A0A804UHV0 Phenylalanine ammonia-lyase, Zea mays

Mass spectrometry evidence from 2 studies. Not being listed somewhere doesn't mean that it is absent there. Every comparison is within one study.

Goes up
- PEG osmotic stress vs control in tolerant line [leaves of popcorn maize seedlings of the osmotic-tolerant inbred line 1824-2]: quantified only in Tolerant PEG (n=3)

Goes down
- PEG osmotic stress vs control in sensitive line [leaves of popcorn maize seedlings of the osmotic-sensitive inbred line 1877-3]: 3.8x (n=3)
- low nitrogen (10% N) vs high nitrogen (100% N) [roots of popcorn inbred line L80 (low nitrogen use efficiency) at V6 stage]: 2.6x (n=3)